**Saccharomyces cerevisiae RPL16A Large ribosomal subunit protein uL13A**

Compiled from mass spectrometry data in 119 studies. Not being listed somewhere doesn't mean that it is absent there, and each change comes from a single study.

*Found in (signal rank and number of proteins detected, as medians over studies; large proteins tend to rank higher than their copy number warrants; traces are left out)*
• cultured cells: no. 210 of 2500 (96 studies, middle half 120 to 380)
• meiotic cells: no. 270 of 2600 (1 study)
• colonies: no. 400 of 2500 (1 study)

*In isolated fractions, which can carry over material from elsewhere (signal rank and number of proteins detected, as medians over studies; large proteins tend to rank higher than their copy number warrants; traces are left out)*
• cultured cells, carbonate-washed membranes: no. 53 of 2900 (1 study)
• cultured cells, pellet fraction (high molecular weight complexes): no. 42 of 830 (1 study)
• cultured cells, 78,000 g pellet: no. 89 of 2800 (1 study)
• cultured cells, 24,000 g pellet: no. 100 of 3400 (1 study)
• cultured cells, polysome fraction F3: no. 53 of 840 (1 study)
• cultured cells, crude membranes: no. 110 of 3500 (1 study)
• cultured cells, insoluble fraction: no. 100 of 3000 (2 studies, 63 to 140)
• cultured cells, polysome fraction F4: no. 54 of 810 (1 study)
• cultured cells, ribosomes: no. 83 of 1900 (1 study)
• cultured cells, polysome fraction F2 (disomes): no. 61 of 920 (1 study)
• cultured cells, monosome fraction F1: no. 64 of 1000 (1 study)
• cultured cells, heavy polysome fraction F5: no. 54 of 680 (1 study)
• cultured cells, 12,000 g pellet: no. 140 of 3600 (1 study)
• cultured cells, cytosol: no. 140 of 2600 (1 study)
• cultured cells, size-exclusion fraction 6 (high molecular weight): no. 68 of 580 (1 study)
• cultured cells, size-exclusion fraction 5 (high molecular weight): no. 70 of 610 (1 study)
• cultured cells, 1,000 g pellet: no. 180 of 3900 (1 study)
• cultured cells, soluble fraction: no. 150 of 2200 (4 studies, 42 to 510)
• cultured cells, 6,000 g pellet: no. 200 of 4000 (1 study)
• cultured cells, 3,000 g pellet: no. 240 of 3900 (1 study)
• cultured cells, mitochondria: no. 240 of 3000 (3 studies, 180 to 270)
• cultured cells, ER membranes, Rtn1 immunoisolation: no. 510 of 2300 (1 study)
• cultured cells, chromatin: no. 760 of 4300 (2 studies, 240 to 1300)
• cultured cells, vacuoles: no. 520 of 2000 (2 studies, 510 to 540)
• cultured cells, ER membranes, Elo3 immunoisolation: no. 550 of 2100 (1 study)
• cultured cells, vacuolar membrane: no. 630 of 2600 (1 study)
• cultured cells, nucleus: no. 930 of 3400 (2 studies, 900 to 970)

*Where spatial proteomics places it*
• ribosome: yeast cells

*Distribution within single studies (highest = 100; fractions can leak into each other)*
• fractions of cultured cells: carbonate-washed membranes 100, crude membranes 61, whole 26, ER membranes, Rtn1 immunoisolation 10
• fractions of cultured cells: 100 kDa filter retentate 100, 30 kDa filter retentate 2, 50 kDa filter retentate 1
• fractions of cultured cells: 78,000 g pellet 100, 24,000 g pellet 38, cytosol 29, 12,000 g pellet 19, down to 6,000 g pellet 15

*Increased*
• Saccharomyces cerevisiae bioethanol strain Ethanol Red grown in anaerobic glucose-limited chemostats; 12 °C vs 30 °C: 4.9× (n=3)
• sucrose gradient fractions of formaldehyde-crosslinked cytoplasmic extracts from Saccharomyces cerevisiae BY4741 cells; 0.45 mM H2O2 (15 min) vs untreated, monosome fraction: 3.6× (n=4)
• sucrose gradient fractions of formaldehyde-crosslinked cytoplasmic extracts from Saccharomyces cerevisiae BY4741 cells; 10 mM 3-AT (15 min) vs untreated, monosome fraction: 4.8× (n=4)
• Saccharomyces cerevisiae cells; 2 h recovery vs YPE growth, wild type: 1.6× (n=3)

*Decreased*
• wild-type Saccharomyces cerevisiae cells grown in SCD medium; tunicamycin (4 h) vs untreated: 2× (n=4)
• wild-type Saccharomyces cerevisiae cells grown in SCD medium; tunicamycin (4 h) vs untreated, in rpn4 deletion cells: 1.6× (n=4)
• soluble fraction of Saccharomyces cerevisiae cultures; 37 °C for 30 min then recovery at 25 °C vs 25 °C: 1.7× (n=3)
• Saccharomyces cerevisiae cells; 42 °C for 60 min vs 25 °C, Hsf1-depleted Msn2/4-deleted cells: 2.3× (n=3)
• Saccharomyces cerevisiae cells; Hsf1 depletion with Msn2/Msn4 deletion vs wild type, at 37 °C for 60 min: 1.7× (n=3)
• whole-cell homogenate of Saccharomyces cerevisiae (strain SSY122) cells grown in SCD medium; 8 mM DTT (2 h) vs untreated: 2.2× (n=3)
• whole-cell homogenate of Saccharomyces cerevisiae (strain SSY122) cells grown in SCD medium; 2 ug/ml tunicamycin (3 h) vs untreated: 1.6× (n=3)
• Saccharomyces cerevisiae cells; ethanol vs glucose as carbon source, wild type: 1.7× (n=4)

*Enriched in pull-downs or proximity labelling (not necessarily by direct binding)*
• affinity purifications of Sgo1-6His-3Flag from Saccharomyces cerevisiae cells arrested in benomyl vs affinity purifications from Saccharomyces cerevisiae cells arrested in benomyl; Sgo1-6His-3Flag pull-down vs untagged control: 2.2× (n=3)
• anti-myc immunoprecipitates from Saccharomyces cerevisiae cells; Nhp2-myc pull-down vs control pull-down: 7.6× (n=3)
• anti-Myc pull-downs from Saccharomyces cerevisiae cells; Myc-tagged wild-type Stm1 pull-down vs control pull-down: 6.5× (n=3)
• anti-Myc pull-downs from Saccharomyces cerevisiae cells; Myc-tagged N-terminal deletion Stm1 pull-down vs control pull-down: 3.8× (n=3)
• anti-c-Myc pull-downs from Saccharomyces cerevisiae cells treated with cycloheximide; Stm1 pull-down vs GFP control pull-down: 54× (n=3)
• anti-c-Myc pull-downs from Saccharomyces cerevisiae cells treated with cycloheximide; Stm1 deltaIDR pull-down vs GFP control pull-down: 47× (n=3)
• anti-FLAG pull-downs from lysed mitochondria of Saccharomyces cerevisiae; Phb2-FLAG pull-down vs untagged wild-type control, LDS elution: 3.7× (n=3)

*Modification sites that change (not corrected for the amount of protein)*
• S188 phosphorylation (P26784): Saccharomyces cerevisiae BY4741 cells; starvation vs exponential growth: 1.7× lower (n=2)